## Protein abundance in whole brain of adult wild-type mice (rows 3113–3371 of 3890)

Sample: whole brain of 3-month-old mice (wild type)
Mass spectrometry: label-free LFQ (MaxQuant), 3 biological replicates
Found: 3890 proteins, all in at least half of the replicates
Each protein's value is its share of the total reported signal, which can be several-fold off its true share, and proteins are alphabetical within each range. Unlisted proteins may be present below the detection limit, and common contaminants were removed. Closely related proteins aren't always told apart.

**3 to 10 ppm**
Aarsd1 [Q3THG9]
Acyp2 [P56375]
Agps [Q8C0I1]
Akt2 [Q60823]
Ankrd28 [Q505D1]
Ankrd34a [B2RW11]
Ankrd63 [A2ARS0]
Ano10 [Q8BH79]
Anpep [P97449]
Ap1s2 [Q9DB50]
Apoa2 [P09813]
Arfgap2 [Q99K28]
Arfgef1 [G3X9K3]
Arhgap21 [Q6DFV3]
Arih1 [Q9Z1K5]
Armcx3 [Q8BHS6]
Arpc1b [Q9WV32]
Asphd2 [Q80VP9]
Aspscr1 [Q8VBT9]
Atg16l1 [Q8C0J2]
Atg5 [Q99J83]
Bcas2 [Q9D287]
Becn1 [O88597]
Bltp3b [A2RSJ4]
Bola3 [Q8CEI1]
Brinp1 [Q920P3]
Btf3 [Q64152]
C1qb [P14106]
Cacna1a [P97445]
Cbarp [Q66L44]
Cbln3 [Q9JHG0]
Cc2d1a [Q8K1A6]
Ccar1 [Q8CH18]
Ccdc22 [Q9JIG7]
Ccdc90b [Q8C3X2]
Cd99 [Q8VCN6]
Cert1 [Q9EQG9]
Chn1 [Q91V57]
Chn2 [Q80XD1]
Chtop [Q9CY57]
Clcn3 [P51791]
Cmtm5 [Q9D6G9]
Cnpy3 [Q9DAU1]
Commd5 [Q8R395]
Commd7 [Q8BG94]
Coq5 [Q9CXI0]
Csl [Q80X68]
Cul4a [Q3TCH7]
Cutc [Q9D8X1]
Daam2 [Q80U19]
Ddx42 [Q810A7]
Dgkq [Q6P5E8]
Dhrs7b [Q99J47]
Dhx30 [Q99PU8]
Diaph2 [O70566]
Dock7 [Q8R1A4]
Dpm1 [O70152]
Dpp9 [Q8BVG4]
Drg1 [P32233]
Edc4 [Q3UJB9]
Eif1b [Q9CXU9]
Epg5 [Q80TA9]
Eps8l2 [Q99K30]
Erlin1 [Q91X78]
Esyt2 [Q3TZZ7]
Evi5l [H3BJ67]
F3 [P20352]
Fam107b [Q3TGF2]
Fam120c [Q8C3F2]
Fam171a2 [A2A699]
Fam81a [Q3UXZ6]
Fam98a [Q3TJZ6]
Fmr1 [P35922]
Folh1 [O35409]
Fry [E9Q8I9]
Gatm [Q9D964]
Gde1 [Q9JL56]
Glb1 [P23780]
Gosr2 [O35166]
Grik2 [P39087]
Grm4 [Q68EF4]
Hax1 [O35387]
Hdac11 [Q91WA3]
Higd1a [Q9JLR9]
Hmbs [P22907]
Hscb [Q8K3A0]
Hsd11b1 [P50172]
Ica1 [P97411]
Ighg2b [P01867]
Ighg2c [P01864]
Iglon5 [Q8HW98]
Ik [Q9Z1M8]
Ildr2 [B5TVM2]
Ipo11 [Q8K2V6]
Itsn2 [Q9Z0R6]
Katnal1 [Q8K0T4]
Khdrbs3 [Q9R226]
Kidins220 [E9Q9B7]
Kif5a [P33175]
Kirrel1 [Q80W68]
Klhl22 [Q99JN2]
Kndc1 [Q0KK55]
Lactb2 [Q99KR3]
Ldah [Q8BVA5]
Lhfpl4 [Q5U4E0]
Lrrc40 [Q9CRC8]
Lrrk2 [Q5S006]
Lrsam1 [Q80ZI6]
Luzp1 [Q8R4U7]
Lyplal1 [Q3UFF7]
Lysmd2 [Q9D7V2]
Map2k6 [P70236]
Matk [P41242]
Mavs [Q8VCF0]
Mbd3 [Q9Z2D8]
Mcat [Q8R3F5]
Minpp1 [Q9Z2L6]
Mmab [Q9D273]
Mmgt1 [Q8K273]
Mogs [Q80UM7]
Mpdz [Q8VBX6]
Mrpl10 [Q3TBW2]
Mrpl4 [Q9DCU6]
Mrpl45 [Q9D0Q7]
Mrps23 [Q8VE22]
Mrps30 [Q9D0G0]
Mrps34 [Q9JIK9]
Mrps35 [Q8BJZ4]
Msrb2 [Q78J03]
Mtfp1 [Q9CRB8]
Mtmr12 [Q80TA6]
Mybbp1a [Q7TPV4]
Mzt2 [Q9CQ25]
Naa25 [Q8BWZ3]
Ncstn [P57716]
Nipa1 [Q8BHK1]
Nqo2 [Q9JI75]
Nrbp2 [Q91V36]
Nsmf [Q99NF2]
Ntrk3 [Q6VNS1]
Nudt18 [Q3U2V3]
Nudt5 [Q9JKX6]
Ociad2 [Q9D8W7]
Osbpl6 [Q8BXR9]
Otud7b [B2RUR8]
Parva [Q9EPC1]
Pcnp [Q6P8I4]
Pdlim1 [O70400]
Pgbd5 [D3YZI9]
Plcb3 [P51432]
Plcd1 [Q8R3B1]
Pmm2 [Q9Z2M7]
Pnpt1 [Q8K1R3]
Poglut1 [Q8BYB9]
Pon2 [Q62086]
Ppip5k1 [A2ARP1]
Ppm1l [Q8BHN0]
Ppp1r16a [Q923M0]
Prkaa2 [Q8BRK8]
Prp4k [Q61136]
Prrc2a [Q7TSC1]
Psd [Q5DTT2]
Ptn [P63089]
Rabgef1 [Q9JM13]
Rae1 [Q8C570]
Rapgef1 [Q91ZZ2]
Rapgef5 [Q8C0Q9]
Rasal2 [D3YUS5]
Rbm25 [B2RY56]
Rdh11 [Q9QYF1]
Rell2 [Q8BRJ3]
Rexo2 [Q9D8S4]
Rgs20 [Q9QZB1]
Rin1 [Q921Q7]
Rmdn1 [Q9DCV4]
Rp2 [Q9EPK2]
Rpa2 [Q62193]
Rpp14 [J3QMX0]
Rraga [Q80X95]
Samhd1 [Q60710]
Sar1b [Q9CQC9]
Sardh [Q99LB7]
Scarb2 [O35114]
Sdf2 [Q9DCT5]
Sec23ip [Q6NZC7]
Sec61a1 [P61620]
Sec62 [Q8BU14]
Selenof [Q9ERR7]
Serpine2 [Q07235]
Setd1b [Q8CFT2]
Sgpl1 [Q8R0X7]
Sh2d5 [Q8JZW5]
Slc12a6 [Q924N4]
Slc25a42 [Q8R0Y8]
Smarca5 [Q91ZW3]
Smarcb1 [Q9Z0H3]
Smcr8 [Q3UMB5]
Smpd1 [Q04519]
Snf8 [Q9CZ28]
Snx16 [Q8C080]
Snx17 [Q8BVL3]
Sorl1 [O88307]
Spryd4 [Q91WK1]
Spryd7 [Q3TFQ1]
Srp9 [P49962]
Srsf11 [Q3UIX4]
Ssbp1 [Q9CYR0]
Ssbp2/Ssbp3 [Q9CYZ8]
Stard10 [Q9JMD3]
Stk11 [Q9WTK7]
Stmn3 [O70166]
Strbp [Q91WM1]
Stx5 [Q8K1E0]
Svop [Q8BFT9]
Syne2 [Q6ZWQ0]
Tacc1 [Q6Y685]
Tbc1d15 [Q9CXF4]
Tbc1d9b [Q5SVR0]
Tbcc [Q8VCN9]
Tbcel [Q8C5W3]
Them6 [Q80ZW2]
Tiam2 [Q6ZPF3]
Timm23 [Q9WTQ8]
Tm9sf4 [Q8BH24]
Tmco1 [Q921L3]
Tnpo1 [Q8BFY9]
Tomm7 [Q9D173]
Tpbg [Q9Z0L0]
Tpd52l1 [O54818]
Tpm2 [P58774]
Tra2a [Q6PFR5]
Trappc1 [Q5NCF2]
Trappc11 [B2RXC1]
Ttc9 [Q3V038]
Tubb6 [Q922F4]
Ubash3b [Q8BGG7]
Ube2b/Ube2a [P63147]
Ube2r2 [Q6ZWZ2]
Ubl5 [Q9EPV8]
Ubp1 [Q811S7]
Ugt8 [Q64676]
Unc45a [Q99KD5]
Uqcc1 [Q9CWU6]
Usp10 [P52479]
Usp19 [Q3UJD6]
Usp39 [Q3TIX9]
Usp8 [Q80U87]
Vps18 [Q8R307]
Vps33b [P59016]
Vps39 [Q8R5L3]
Wdr11 [Q8K1X1]
Wwp1 [Q8BZZ3]
Xpo5 [Q924C1]
Ythdf1 [P59326]
Zbtb8os [Q505B7]
Zer1 [Q80ZJ6]
Znf638 [Q61464]
Zwint [Q9CQU5]
Zyx [Q62523]